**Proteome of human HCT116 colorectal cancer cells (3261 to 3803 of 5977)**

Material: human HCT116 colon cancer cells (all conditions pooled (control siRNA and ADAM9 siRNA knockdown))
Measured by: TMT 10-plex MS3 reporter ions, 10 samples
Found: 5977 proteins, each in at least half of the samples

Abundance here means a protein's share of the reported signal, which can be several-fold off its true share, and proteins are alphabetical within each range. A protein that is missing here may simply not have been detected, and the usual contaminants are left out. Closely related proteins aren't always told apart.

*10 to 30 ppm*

| gene | description |
| --- | --- |
| AAK1 | AP2-associated protein kinase 1 |
| AAMP | Angio-associated migratory cell protein |
| AAR2 | Protein AAR2 homolog |
| AARS2 | Alanine--tRNA ligase, mitochondrial |
| ABHD12 | Lysophosphatidylserine lipase ABHD12 |
| ABR | Active breakpoint cluster region-related protein |
| ABRAXAS2 | BRISC complex subunit Abraxas 2 |
| ACAD11 | Acyl-CoA dehydrogenase family member 11 |
| ACP2 | Lysosomal acid phosphatase |
| ACSL1 | Long-chain-fatty-acid--CoA ligase 1 |
| ADAM17 | Disintegrin and metalloproteinase domain-containing protein 17 |
| ADGRE5 | Adhesion G protein-coupled receptor E5 |
| AGFG1 | Arf-GAP domain and FG repeat-containing protein 1 |
| AIF1L | Allograft inflammatory factor 1-like |
| AIFM2 | Ferroptosis suppressor protein 1 |
| AK6 | Adenylate kinase isoenzyme 6 |
| AKT1 | RAC-alpha serine/threonine-protein kinase |
| ALDH5A1 | Succinate-semialdehyde dehydrogenase, mitochondrial |
| ALG2 | Alpha-1,3/1,6-mannosyltransferase ALG2 |
| ANAPC1 | Anaphase-promoting complex subunit 1 |
| ANAPC7 | Anaphase-promoting complex subunit 7 |
| ANKMY2 | Ankyrin repeat and MYND domain-containing protein 2 |
| ANKRD28 | Serine/threonine-protein phosphatase 6 regulatory ankyrin repeat subunit A |
| APLP2 | Amyloid beta precursor like protein 2 |
| APP | Amyloid-beta precursor protein |
| ARHGAP17 | Rho GTPase-activating protein 17 |
| ARHGAP27 | Rho GTPase-activating protein 27 |
| ARHGAP35 | Rho GTPase-activating protein 35 |
| ARHGAP4 | Rho GTPase-activating protein 4 |
| ARHGEF12 | Rho guanine nucleotide exchange factor 12 |
| ARID2 | AT-rich interactive domain-containing protein 2 |
| ARL15 | ADP-ribosylation factor-like protein 15 |
| ARMC1 | Armadillo repeat-containing protein 1 |
| ARRB2 | Beta-arrestin-2 |
| ASAP1 | Arf-GAP with SH3 domain, ANK repeat and PH domain-containing protein 1 |
| ASCC2 | Activating signal cointegrator 1 complex subunit 2 |
| ASRGL1 | Isoaspartyl peptidase/L-asparaginase |
| ATAD2 | ATPase family AAA domain-containing protein 2 |
| ATG16L1 | Autophagy-related protein 16-1 |
| ATG9A | Autophagy-related protein 9A |
| ATP6AP1 | V-type proton ATPase subunit S1 |
| ATP6V1F | V-type proton ATPase subunit F |
| ATP6V1G1 | V-type proton ATPase subunit G 1 |
| ATPAF1 | ATP synthase mitochondrial F1 complex assembly factor 1 |
| ATRIP | ATR-interacting protein |
| ATXN3 | ubiquitinyl hydrolase 1 |
| B2M | Beta-2-microglobulin |
| B2RDT9 | Zinc finger protein 830 |
| B4DDX1 | cDNA FLJ54589, highly similar to Golgi phosphoprotein 3 |
| BCAR1 | Breast cancer anti-estrogen resistance protein 1 |
| BECN1 | Beclin-1 |
| BLM | RecQ-like DNA helicase BLM |
| BLOC1S1 | Biogenesis of lysosome-related organelles complex 1 subunit 1 |
| BOD1L1 | Biorientation of chromosomes in cell division protein 1-like 1 |
| BOLA3 | BolA-like protein 3 |
| BPNT2 | Golgi-resident adenosine 3',5'-bisphosphate 3'-phosphatase |
| BRAT1 | Integrator complex assembly factor BRAT1 |
| C12orf57 | Protein C10 |
| C5orf22 | UPF0489 protein C5orf22 |
| CACUL1 | CDK2-associated and cullin domain-containing protein 1 |
| CALB2 | Calretinin |
| CALCOCO2 | Calcium-binding and coiled-coil domain-containing protein 2 |
| CAMK2G | Calcium/calmodulin-dependent protein kinase type II subunit gamma |
| CAP2 | Adenylyl cyclase-associated protein 2 |
| CAPN7 | Calpain-7 |
| CARMIL2 | Capping protein, Arp2/3 and myosin-I linker protein 2 |
| CARNMT1 | Carnosine N-methyltransferase |
| CARS2 | Probable cysteine--tRNA ligase, mitochondrial |
| CASK | Peripheral plasma membrane protein CASK |
| CASP6 | Caspase-6 |
| CAV2 | Caveolin-2 |
| CBX4 | E3 SUMO-protein ligase CBX4 |
| CC2D1B | Coiled-coil and C2 domain-containing protein 1B |
| CCDC134 | Coiled-coil domain-containing protein 134 |
| CCDC25 | Coiled-coil domain-containing protein 25 |
| CCDC50 | Coiled-coil domain-containing protein 50 |
| CCZ1/CCZ1B | Vacuolar fusion protein CCZ1 homolog |
| CD2BP2 | CD2 antigen cytoplasmic tail-binding protein 2 |
| CD47 | Leukocyte surface antigen CD47 |
| CDC34 | Ubiquitin-conjugating enzyme E2 R1 |
| CDC42EP4 | Cdc42 effector protein 4 |
| CDKN2AIPNL | CDKN2AIP N-terminal-like protein |
| CDYL | Chromodomain Y-like protein |
| CEP131 | Centrosomal protein of 131 kDa |
| CEP43 | Centrosomal protein 43 |
| CFAP298 | Cilia- and flagella-associated protein 298 |
| CFAP54 | Cilia- and flagella-associated protein 54 |
| CGGBP1 | CGG triplet repeat-binding protein 1 |
| CHD1L | Chromodomain-helicase-DNA-binding protein 1-like |
| CHMP6 | Charged multivesicular body protein 6 |
| CHRAC1 | Chromatin accessibility complex protein 1 |
| CIAO2A | Cytosolic iron-sulfur assembly component 2A |
| CLNS1A | Methylosome subunit pICln |
| CMYA5 | Cardiomyopathy-associated protein 5 |
| CNOT3 | CCR4-NOT transcription complex subunit 3 |
| COG2 | Conserved oligomeric Golgi complex subunit 2 |
| COL6A1 | Collagen alpha-1(VI) chain |
| COMMD8 | COMM domain-containing protein 8 |
| CRYZL1 | Quinone oxidoreductase-like protein 1 |
| CSDA | CSDA protein |
| CTDP1 | RNA polymerase II subunit A C-terminal domain phosphatase |
| CTDSPL2 | CTD small phosphatase-like protein 2 |
| CTPS2 | CTP synthase 2 |
| CTSC | Dipeptidyl peptidase 1 |
| CTSZ | Cathepsin Z |
| CUL4A | Cullin-4A |
| CUL7 | Cullin-7 |
| CWC22 | Pre-mRNA-splicing factor CWC22 homolog |
| CYB5A | Cytochrome b5 |
| CYB5R1 | NADH-cytochrome b5 reductase 1 |
| CYBA | Cytochrome b-245 light chain |
| DCTD | Deoxycytidylate deaminase |
| DCTN5 | Dynactin subunit 5 |
| DENND10/DENND10P1 | DENN domain-containing protein 10 |
| DERA | Deoxyribose-phosphate aldolase |
| DESI1 | Desumoylating isopeptidase 1 |
| DHRS4/DHRS4L1 | Dehydrogenase/reductase SDR family member 4 |
| DHX33 | ATP-dependent RNA helicase DHX33 |
| DHX57 | Putative ATP-dependent RNA helicase DHX57 |
| DIP2B | Disco-interacting protein 2 homolog B |
| DKFZp686M0430 | Uncharacterized protein DKFZp686M0430 |
| DNAJA4 | DnaJ homolog subfamily A member 4 |
| DNAJC17 | DnaJ homolog subfamily C member 17 |
| DNAJC21 | DnaJ homolog subfamily C member 21 |
| DNAJC5 | DnaJ homolog subfamily C member 5 |
| DOCK6 | Dedicator of cytokinesis protein 6 |
| DOHH | Deoxyhypusine hydroxylase |
| DSCC1 | Sister chromatid cohesion protein DCC1 |
| DTD1 | D-aminoacyl-tRNA deacylase 1 |
| DYNC2H1 | Cytoplasmic dynein 2 heavy chain 1 |
| EEFSEC | Selenocysteine-specific elongation factor |
| EFL1 | Elongation factor-like GTPase 1 |
| EGLN1 | Egl nine homolog 1 |
| EHMT1 | Histone-lysine N-methyltransferase EHMT1 |
| EIF2B2 | Translation initiation factor eIF2B subunit beta |
| ELMO2 | Engulfment and cell motility protein 2 |
| ELP6 | Elongator complex protein 6 |
| EMC2 | ER membrane protein complex subunit 2 |
| EMSY | BRCA2-interacting transcriptional repressor EMSY |
| EPHX2 | Bifunctional epoxide hydrolase 2 |
| EPN1 | Epsin-1 |
| ERCC1 | DNA excision repair protein ERCC-1 |
| ERCC6L | DNA excision repair protein ERCC-6-like |
| ERGIC2 | Endoplasmic reticulum-Golgi intermediate compartment protein 2 |
| ERICH5 | Glutamate-rich protein 5 |
| ERRFI1 | ERBB receptor feedback inhibitor 1 |
| ESPN | Espin |
| ETFDH | Electron transfer flavoprotein-ubiquinone oxidoreductase, mitochondrial |
| EXOC2 | Exocyst complex component 2 |
| EXOC3 | Exocyst complex component 3 |
| FAM169A | Soluble lamin-associated protein of 75 kDa |
| FBXO30 | F-box only protein 30 |
| FBXO6 | F-box only protein 6 |
| FHIP2A | FHF complex subunit HOOK interacting protein 2A |
| FHOD1 | FH1/FH2 domain-containing protein 1 |
| FLAD1 | FAD synthase |
| FLOT2 | Flotillin-2 |
| FLVCR1 | Choline/ethanolamine transporter FLVCR1 |
| FNBP1 | Formin-binding protein 1 |
| FNBP1L | Formin-binding protein 1-like |
| FNTB | Protein farnesyltransferase subunit beta |
| FOCAD | Focadhesin |
| FRMPD3 | FERM and PDZ domain-containing protein 3 |
| FYTTD1 | UAP56-interacting factor |
| GABARAPL2 | Gamma-aminobutyric acid receptor-associated protein-like 2 |
| GALNT1 | Polypeptide N-acetylgalactosaminyltransferase 1 |
| GCC2 | GRIP and coiled-coil domain-containing protein 2 |
| GCFC2 | Intron Large complex component GCFC2 |
| GDPD1 | Lysophospholipase D GDPD1 |
| GGPS1 | Geranylgeranyl pyrophosphate synthase |
| GINS3 | DNA replication complex GINS protein PSF3 |
| GLA | Alpha-galactosidase A |
| GLIPR2 | Golgi-associated plant pathogenesis-related protein 1 |
| GLTP | Glycolipid transfer protein |
| GMPR2 | GMP reductase 2 |
| GNAQ | Guanine nucleotide-binding protein G(q) subunit alpha |
| GNE | Bifunctional UDP-N-acetylglucosamine 2-epimerase/N-acetylmannosamine kinase |
| GNPNAT1 | Glucosamine 6-phosphate N-acetyltransferase |
| GOLGA4 | Golgin subfamily A member 4 |
| GON4L/YY1AP1 | GON-4-like protein |
| GPATCH1 | G patch domain-containing protein 1 |
| GPATCH4 | G patch domain-containing protein 4 |
| GPATCH8 | G patch domain-containing protein 8 |
| GPR107 | Protein GPR107 |
| GPR108 | Protein GPR108 |
| GPX8 | Probable glutathione peroxidase 8 |
| GTF2A2 | Transcription initiation factor IIA subunit 2 |
| GTF2H1 | General transcription factor IIH subunit 1 |
| GTF3C2 | General transcription factor 3C polypeptide 2 |
| GTF3C5 | General transcription factor 3C polypeptide 5 |
| GTPBP2 | GTP-binding protein 2 |
| GUK1 | Guanylate kinase |
| GULP1 | PTB domain-containing engulfment adapter protein 1 |
| GUSB | Beta-glucuronidase |
| H3BN98 | 40S ribosomal protein S15a |
| HACD2 | Very-long-chain (3R)-3-hydroxyacyl-CoA dehydratase 2 |
| HCCS | Holocytochrome c-type synthase |
| HEATR6 | HEAT repeat-containing protein 6 |
| HELZ | Probable helicase with zinc finger domain |
| HERC4 | Probable E3 ubiquitin-protein ligase HERC4 |
| HIF1AN | Hypoxia-inducible factor 1-alpha inhibitor |
| HIRIP3 | HIRA-interacting protein 3 |
| HMGN5 | High mobility group nucleosome-binding domain-containing protein 5 |
| HNRNPH2 | Heterogeneous nuclear ribonucleoprotein H2 |
| HOMER3 | Homer protein homolog 3 |
| HSBP1 | Heat shock factor-binding protein 1 |
| IMP4 | U3 small nucleolar ribonucleoprotein protein IMP4 |
| INF2 | Inverted formin-2 |
| INPP1 | Inositol polyphosphate 1-phosphatase |
| INPP5F | Phosphatidylinositide phosphatase SAC2 |
| INPP5K | Inositol polyphosphate 5-phosphatase K |
| INTS12 | Integrator complex subunit 12 |
| INTS8 | Integrator complex subunit 8 |
| IPO11 | Importin-11 |
| IRF2BP1 | Interferon regulatory factor 2-binding protein 1 |
| IRF2BP2 | Interferon regulatory factor 2-binding protein 2 |
| ISCA2 | Iron-sulfur cluster assembly 2 homolog, mitochondrial |
| JUND | Transcription factor JunD |
| KDM2A | Lysine-specific demethylase 2A |
| KDM4A | Lysine-specific demethylase 4A |
| KDSR | 3-ketodihydrosphingosine reductase |
| KGD4 | Alpha-ketoglutarate dehydrogenase component 4 |
| KIDINS220 | Kinase D-interacting substrate of 220 kDa |
| KMT2A | Histone-lysine N-methyltransferase 2A |
| L2HGDH | L-2-hydroxyglutarate dehydrogenase, mitochondrial |
| L3MBTL3 | Lethal(3)malignant brain tumor-like protein 3 |
| LAMB3 | Laminin subunit beta-3 |
| LANCL2 | LanC-like protein 2 |
| LCLAT1 | Lysocardiolipin acyltransferase 1 |
| LDLR | Low-density lipoprotein receptor |
| LPP | Lipoma-preferred partner |
| LRCH3 | DISP complex protein LRCH3 |
| LRRC8E | Volume-regulated anion channel subunit LRRC8E |
| LSM14A | Protein LSM14 homolog A |
| MACROD1 | ADP-ribose glycohydrolase MACROD1 |
| MACROH2A2 | Core histone macro-H2A.2 |
| MAL2 | Protein MAL2 |
| MAN1A1 | Mannosyl-oligosaccharide 1,2-alpha-mannosidase IA |
| MAP2K7 | Dual specificity mitogen-activated protein kinase kinase 7 |
| MAP4K2 | Mitogen-activated protein kinase kinase kinase kinase 2 |
| MAPK3 | Mitogen-activated protein kinase 3 |
| MAPKAPK3 | MAP kinase-activated protein kinase 3 |
| MARS2 | Methionine--tRNA ligase, mitochondrial |
| MCCC1 | Methylcrotonoyl-CoA carboxylase subunit alpha, mitochondrial |
| MEA1 | Male-enhanced antigen 1 |
| MECP2 | Methyl-CpG-binding protein 2 |
| MED12 | Mediator of RNA polymerase II transcription subunit 12 |
| MED14 | Mediator of RNA polymerase II transcription subunit 14 |
| MED21 | Mediator of RNA polymerase II transcription subunit 21 |
| MED6 | Mediator of RNA polymerase II transcription subunit 6 |
| MEPCE | 7SK snRNA methylphosphate capping enzyme |
| MET | Hepatocyte growth factor receptor |
| METTL17 | Ribosome assembly protein METTL17, mitochondrial |
| MFN2 | Mitofusin-2 |
| MFSD10 | Major facilitator superfamily domain-containing protein 10 |
| MICB | MHC class I polypeptide-related sequence B |
| MICU1 | Calcium uptake protein 1, mitochondrial |
| MLLT1 | Protein ENL |
| MND1 | Meiotic nuclear division protein 1 homolog |
| MON2 | Protein MON2 homolog |
| MORC3 | MORC family CW-type zinc finger protein 3 |
| MPHOSPH6 | M-phase phosphoprotein 6 |
| MRE11 | Double-strand break repair protein MRE11 |
| MRPL17 | Large ribosomal subunit protein bL17m |
| MRPL18 | Large ribosomal subunit protein uL18m |
| MRPL55 | Large ribosomal subunit protein mL55 |
| MSLN | Mesothelin |
| MTO1 | 5-taurinomethyluridine-[tRNA] synthase subunit MTO1, mitochondrial |
| MTUS1 | Microtubule-associated tumor suppressor 1 |
| MYADM | Myeloid-associated differentiation marker |
| MYH11 | Myosin-11 |
| MYO5A | Unconventional myosin-Va |
| NAGK | N-acetyl-D-glucosamine kinase |
| NAXD | ATP-dependent (S)-NAD(P)H-hydrate dehydratase |
| NCAPH | Condensin complex subunit 2 |
| NCBP2 | Nuclear cap-binding protein subunit 2 |
| NCOA5 | Nuclear receptor coactivator 5 |
| NCS1 | Neuronal calcium sensor 1 |
| NDUFAF3 | NADH dehydrogenase [ubiquinone] 1 alpha subcomplex assembly factor 3 |
| NDUFB8 | NADH dehydrogenase [ubiquinone] 1 beta subcomplex subunit 8, mitochondrial |
| NFYB | Nuclear transcription factor Y subunit beta |
| NFYC | Nuclear transcription factor Y subunit gamma |
| NIBAN1 | Protein Niban 1 |
| NIPBL | Nipped-B-like protein |
| NIT1 | Deaminated glutathione amidase |
| NKAP/NKAPL | NF-kappa-B-activating protein |
| NOL10 | Nucleolar protein 10 |
| NOL8 | Nucleolar protein 8 |
| NOVA2 | RNA-binding protein Nova-2 |
| NSMCE2 | E3 SUMO-protein ligase NSE2 |
| NSMCE3 | Non-structural maintenance of chromosomes element 3 homolog |
| NT5DC3 | 5'-nucleotidase domain-containing protein 3 |
| NUDT16L1 | Tudor-interacting repair regulator protein |
| NUDT4/NUDT4B | Diphosphoinositol polyphosphate phosphohydrolase 2 |
| NUMBL | Numb-like protein |
| NVL | Nuclear valosin-containing protein-like |
| ODR4 | Protein odr-4 homolog |
| OGFOD1 | Prolyl 3-hydroxylase OGFOD1 |
| ORC3 | Origin recognition complex subunit 3 |
| ORC5 | Origin recognition complex subunit 5 |
| OSBPL6 | Oxysterol-binding protein-related protein 6 |
| OSBPL9 | Oxysterol-binding protein-related protein 9 |
| P4HA2 | Prolyl 4-hydroxylase subunit alpha-2 |
| PABIR2 | PABIR family member 2 |
| PAM | Peptidyl-glycine alpha-amidating monooxygenase |
| PATJ | InaD-like protein |
| PATL1 | Protein PAT1 homolog 1 |
| PAWR | PRKC apoptosis WT1 regulator protein |
| PAXBP1 | PAX3- and PAX7-binding protein 1 |
| PBXIP1 | Pre-B-cell leukemia transcription factor-interacting protein 1 |
| PDCD2 | Programmed cell death protein 2 |
| PDLIM2 | PDZ and LIM domain protein 2 |
| PDPK1/PDPK2P | 3-phosphoinositide-dependent protein kinase 1 |
| PDXK | Pyridoxal kinase |
| PEA15 | Astrocytic phosphoprotein PEA-15 |
| PELO | Protein pelota homolog |
| PET100 | Protein PET100 homolog, mitochondrial |
| PEX11B | Peroxisomal membrane protein 11B |
| PEX3 | Peroxisomal biogenesis factor 3 |
| PFKFB2 | 6-phosphofructo-2-kinase/fructose-2,6-bisphosphatase 2 |
| PGK2 | Phosphoglycerate kinase 2 |
| PGM2L1 | Glucose 1,6-bisphosphate synthase |
| PHF23 | PHD finger protein 23 |
| PHF3 | PHD finger protein 3 |
| PHIP | PH-interacting protein |
| PHKA2 | Phosphorylase b kinase regulatory subunit alpha, liver isoform |
| PHKB | Phosphorylase b kinase regulatory subunit beta |
| PHLDA1 | Pleckstrin homology-like domain family A member 1 |
| PHLDB1 | Pleckstrin homology-like domain family B member 1 |
| PIGS | GPI-anchor transamidase component PIGS |
| PIK3R2 | Phosphatidylinositol 3-kinase regulatory subunit beta |
| PISD | Phosphatidylserine decarboxylase proenzyme, mitochondrial |
| PLA2G4A | Cytosolic phospholipase A2 |
| PML | Protein PML |
| PMVK | Phosphomevalonate kinase |
| POGLUT3 | Protein O-glucosyltransferase 3 |
| POLE | DNA polymerase epsilon catalytic subunit A |
| POLR3A | DNA-directed RNA polymerase III subunit RPC1 |
| POM121C | Nuclear envelope pore membrane protein POM 121C |
| PON2 | Serum paraoxonase/arylesterase 2 |
| PPM1A | Protein phosphatase 1A |
| PPP1R14B | Protein phosphatase 1 regulatory subunit 14B |
| PPP1R16A | Protein phosphatase 1 regulatory subunit 16A |
| PPP1R21 | Protein phosphatase 1 regulatory subunit 21 |
| PPP2CA | Serine/threonine-protein phosphatase 2A catalytic subunit alpha isoform |
| PPP2R5A | Serine/threonine-protein phosphatase 2A 56 kDa regulatory subunit alpha isoform |
| PPP4R1 | Serine/threonine-protein phosphatase 4 regulatory subunit 1 |
| PRAF2 | PRA1 family protein 2 |
| PRC1 | Protein regulator of cytokinesis 1 |
| PREPL | Prolyl endopeptidase-like |
| PRKACB | cAMP-dependent protein kinase catalytic subunit beta |
| PROSER2 | Proline and serine-rich protein 2 |
| PSMF1 | Proteasome inhibitor PI31 subunit |
| PTPRA | Receptor-type tyrosine-protein phosphatase alpha |
| PTRH1 | Peptidyl-tRNA hydrolase |
| PTS | 6-pyruvoyl tetrahydrobiopterin synthase |
| PURB | Transcriptional regulator protein Pur-beta |
| PWP1 | Periodic tryptophan protein 1 homolog |
| Q9UEI6 | Polio virus related protein 2, alpha isoform |
| QRSL1 | Glutamyl-tRNA(Gln) amidotransferase subunit A, mitochondrial |
| RAB31/RAB22A | Ras-related protein Rab-31 |
| RABEP1 | Rab GTPase-binding effector protein 1 |
| RABL3 | Rab-like protein 3 |
| RACGAP1 | Rac GTPase-activating protein 1 |
| RAD50 | DNA repair protein RAD50 |
| RALBP1 | RalA-binding protein 1 |
| RASA1 | Ras GTPase-activating protein 1 |
| RBCK1 | RanBP-type and C3HC4-type zinc finger-containing protein 1 |
| RBM27 | RNA-binding protein 27 |
| RBM5 | RNA-binding protein 5 |
| RBM6 | RNA-binding protein 6 |
| RBPJ | Recombining binding protein suppressor of hairless |
| RDH14 | Retinol dehydrogenase 14 |
| RFTN1 | Raftlin |
| RIGI | Antiviral innate immune response receptor RIG-I |
| RIN1 | Ras and Rab interactor 1 |
| RINT1 | RAD50-interacting protein 1 |
| RIOK1 | Serine/threonine-protein kinase RIO1 |
| RIOK3 | Serine/threonine-protein kinase RIO3 |
| RNASEH2A | Ribonuclease H2 subunit A |
| RNF10 | E3 ubiquitin-protein ligase RNF10 |
| RNF114 | E3 ubiquitin-protein ligase RNF114 |
| RNF14 | E3 ubiquitin-protein ligase RNF14 |
| RP2 | Protein XRP2 |
| RPP40 | Ribonuclease P protein subunit p40 |
| RPS6KA5 | Ribosomal protein S6 kinase alpha-5 |
| RPS6KB1 | Ribosomal protein S6 kinase beta-1 |
| RRM2B | Ribonucleoside-diphosphate reductase subunit M2 B |
| RRP8 | Ribosomal RNA-processing protein 8 |
| RSRC2 | Arginine/serine-rich coiled-coil protein 2 |
| RTN2 | Reticulon-2 |
| RUFY1 | RUN and FYVE domain-containing protein 1 |
| RUFY3 | Protein RUFY3 |
| RWDD1 | RWD domain-containing protein 1 |
| SAMD1 | Sterile alpha motif domain-containing protein 1 |
| SAP130 | Histone deacetylase complex subunit SAP130 |
| SAR1B | Small COPII coat GTPase SAR1B |
| SCAF11 | Protein SCAF11 |
| SCAMP4 | Secretory carrier-associated membrane protein 4 |
| SCFD2 | Sec1 family domain-containing protein 2 |
| SCO1 | Protein SCO1 homolog, mitochondrial |
| SCO2 | Protein SCO2 homolog, mitochondrial |
| SCPEP1 | Retinoid-inducible serine carboxypeptidase |
| SDCBP | Syntenin-1 |
| SELENOF | Selenoprotein F |
| SELENOI | Ethanolaminephosphotransferase 1 |
| SELENOS | Selenoprotein S |
| SETD7 | Histone-lysine N-methyltransferase SETD7 |
| SGF29 | SAGA-associated factor 29 |
| SIAE | Sialate O-acetylesterase |
| SKIC2 | Superkiller complex protein 2 |
| SKIC3 | Superkiller complex protein 3 |
| SLC25A20 | Mitochondrial carnitine/acylcarnitine carrier protein |
| SLC25A32 | Solute carrier family 25 member 32 |
| SLC27A2 | Long-chain fatty acid transport protein 2 |
| SLC30A1 | Proton-coupled zinc antiporter SLC30A1 |
| SLC35A4 | SLC35A4 upstream open reading frame protein |
| SLC35B2 | Adenosine 3'-phospho 5'-phosphosulfate transporter 1 |
| SLC38A1 | Sodium-coupled neutral amino acid symporter 1 |
| SLC39A11 | Zinc transporter ZIP11 |
| SLC4A1AP | Kanadaptin |
| SLC4A2 | Anion exchange protein 2 |
| SLC7A11 | Cystine/glutamate transporter |
| SMAD4 | Mothers against decapentaplegic homolog 4 |
| SMARCA1 | SWI/SNF-related matrix-associated actin-dependent regulator of chromatin subfamily A member 1 |
| SMARCAL1 | SWI/SNF-related matrix-associated actin-dependent regulator of chromatin subfamily A-like protein 1 |
| SMC5 | Structural maintenance of chromosomes protein 5 |
| SMG1 | Serine/threonine-protein kinase SMG1 |
| SMG9 | Nonsense-mediated mRNA decay factor SMG9 |
| SMYD5 | Protein-lysine N-trimethyltransferase SMYD5 |
| SNAPIN | SNARE-associated protein Snapin |
| SNRPD1 | Small nuclear ribonucleoprotein Sm D1 |
| SNX27 | Sorting nexin-27 |
| SORBS3 | Vinexin |
| SP1 | Transcription factor Sp1 |
| SPATS2L | SPATS2-like protein |
| SPECC1 | Cytospin-B |
| SPG7 | Mitochondrial inner membrane m-AAA protease component paraplegin |
| SPIN1 | Spindlin-1 |
| SRPK2 | SRSF protein kinase 2 |
| ST14 | Suppressor of tumorigenicity 14 protein |
| STK10 | Serine/threonine-protein kinase 10 |
| STK38L | Serine/threonine-protein kinase 38-like |
| STOM | Stomatin |
| STX3 | Syntaxin-3 |
| STX4 | Syntaxin-4 |
| STX7 | Syntaxin-7 |
| STX8 | Syntaxin-8 |
| SWAP70 | Switch-associated protein 70 |
| SYNJ2BP | Synaptojanin-2-binding protein |
| SYNRG | Synergin gamma |
| SYPL1 | Synaptophysin-like protein 1 |
| TAB1 | TGF-beta-activated kinase 1 and MAP3K7-binding protein 1 |
| TAF2 | Transcription initiation factor TFIID subunit 2 |
| TAF4 | Transcription initiation factor TFIID subunit 4 |
| TAF6 | Transcription initiation factor TFIID subunit 6 |
| TAF7 | Transcription initiation factor TFIID subunit 7 |
| TAF9 | Transcription initiation factor TFIID subunit 9 |
| TAGLN | Transgelin |
| TAOK1 | Serine/threonine-protein kinase TAO1 |
| TAOK3 | Serine/threonine-protein kinase TAO3 |
| TAP1 | Antigen peptide transporter 1 |
| TASOR2 | Protein TASOR 2 |
| TAX1BP1 | Tax1-binding protein 1 |
| TBC1D24 | TBC1 domain family member 24 |
| TBC1D5 | TBC1 domain family member 5 |
| TBC1D8B | TBC1 domain family member 8B |
| TBCC | Tubulin-specific chaperone C |
| TCF7L2 | Transcription factor 7 like 2 |
| TEAD1 | Transcriptional enhancer factor TEF-1 |
| TELO2 | Telomere length regulation protein TEL2 homolog |
| TEX264 | Testis-expressed protein 264 |
| TGOLN2 | Trans-Golgi network integral membrane protein 2 |
| THADA | tRNA (32-2'-O)-methyltransferase regulator THADA |
| THOC1 | THO complex subunit 1 |
| THOC5 | THO complex subunit 5 |
| THOC6 | THO complex subunit 6 |
| THOC7 | THO complex subunit 7 |
| TIMM21 | Mitochondrial import inner membrane translocase subunit Tim21 |
| TIMM8A | Mitochondrial import inner membrane translocase subunit Tim8 A |
| TIMM8B | Mitochondrial import inner membrane translocase subunit Tim8 B |
| TM9SF2 | Transmembrane 9 superfamily member 2 |
| TMED8 | Protein TMED8 |
| TMEM192 | Transmembrane protein 192 |
| TMEM201 | Transmembrane protein 201 |
| TMEM87A | Transmembrane protein 87A |
| TMF1 | TATA element modulatory factor |
| TMT1B | Thiol S-methyltransferase TMT1B |
| TMTC3 | Protein O-mannosyl-transferase TMTC3 |
| TOP3B | DNA topoisomerase 3-beta-1 |
| TOR1AIP2 | Torsin-1A-interacting protein 2 |
| TP53I11 | Tumor protein p53-inducible protein 11 |
| TRAF2 | TNF receptor-associated factor 2 |
| TRIM4 | E3 ubiquitin-protein ligase TRIM4 |
| TRIM47 | E3 ubiquitin-protein ligase TRIM47 |
| TRIP4 | Activating signal cointegrator 1 |
| TRIP6 | Thyroid receptor-interacting protein 6 |
| TRMT6 | tRNA (adenine(58)-N(1))-methyltransferase non-catalytic subunit TRM6 |
| TSC1 | Hamartin |
| TSC22D1 | TSC22 domain family protein 1 |
| TSEN34 | tRNA-splicing endonuclease subunit Sen34 |
| TUBA1A/TUBA3D/TUBA3C/… | Tubulin alpha-1A chain |
| TUBGCP3 | Gamma-tubulin complex component 3 |
| TXLNG | Gamma-taxilin |
| TYMS | Thymidylate synthase |
| UBE2R2 | Ubiquitin-conjugating enzyme E2 R2 |
| UBE2T | Ubiquitin-conjugating enzyme E2 T |
| UBE4B | Ubiquitin conjugation factor E4 B |
| UBR1 | E3 ubiquitin-protein ligase UBR1 |
| UBXN6 | UBX domain-containing protein 6 |
| UHRF2 | E3 ubiquitin-protein ligase UHRF2 |
| UNK | RING finger protein unkempt homolog |
| USP34 | Ubiquitin carboxyl-terminal hydrolase 34 |
| USP4 | Ubiquitin carboxyl-terminal hydrolase 4 |
| UTRN | Utrophin |
| VAMP7 | Vesicle-associated membrane protein 7 |
| VIPAS39 | Spermatogenesis-defective protein 39 homolog |
| VIRMA | Protein virilizer homolog |
| VKORC1 | Vitamin K epoxide reductase complex subunit 1 |
| VMA21 | Vacuolar ATPase assembly integral membrane protein VMA21 |
| VPS18 | Vacuolar protein sorting-associated protein 18 homolog |
| VPS50 | Syndetin |
| VPS51 | Vacuolar protein sorting-associated protein 51 homolog |
| VPS53 | Vacuolar protein sorting-associated protein 53 homolog |
| VSNL1 | Visinin-like protein 1 |
| VTI1A | Vesicle transport through interaction with t-SNAREs homolog 1A |
| WBP4 | WW domain-binding protein 4 |
| WDR7 | WD repeat-containing protein 7 |
| WDR89 | WD repeat-containing protein 89 |
| XPNPEP3 | Xaa-Pro aminopeptidase 3 |
| YAP1 | Transcriptional coactivator YAP1 |
| YES1 | Tyrosine-protein kinase Yes |
| YIPF3 | Protein YIPF3 |
| YJU2 | Splicing factor YJU2 |
| YTHDC2 | 3'-5' RNA helicase YTHDC2 |
| ZC2HC1A | Zinc finger C2HC domain-containing protein 1A |
| ZMAT2 | Zinc finger matrin-type protein 2 |
| ZMYND8 | MYND-type zinc finger-containing chromatin reader ZMYND8 |
| ZNF217 | Zinc finger protein 217 |
| ZNF273/ZNF708/ZNF92 | Zinc finger protein 273 |
| ZNF525 | Zinc finger protein 525 |
| ZNF787 | Zinc finger protein 787 |
| ZNFX1 | NFX1-type zinc finger-containing protein 1 |